**LOC100527402, Fiber protein Fb15, Glycine max**

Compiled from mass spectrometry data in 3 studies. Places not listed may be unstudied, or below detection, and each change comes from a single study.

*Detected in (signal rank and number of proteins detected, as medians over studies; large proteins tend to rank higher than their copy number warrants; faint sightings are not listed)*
* radicle — rank 1600 of 3100 (1 study)
* alternative protein food — rank 2300 of 4300 (1 study)
* root — rank 2700 of 5500 (1 study)